ATP-citrate synthase (5564509), Aedes aegypti

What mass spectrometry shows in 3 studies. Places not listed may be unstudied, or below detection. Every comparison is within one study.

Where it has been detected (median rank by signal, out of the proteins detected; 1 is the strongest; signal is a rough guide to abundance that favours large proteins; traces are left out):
- testis (Aedes aegypti with Wolbachia pipientis)  #85 of 2400 (1 study)
- Aag-2 cells (Aedes aegypti with Chikungunya virus)  #81 of 1300 (1 study)
- Aag-2 cells  #90 of 1400 (1 study)
- larva  #210 of 860 (1 study)
- adult female  #160 of 450 (1 study)

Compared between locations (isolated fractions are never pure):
- early embryo vs testis [Aedes aegypti]: quantified only in testis (n=3)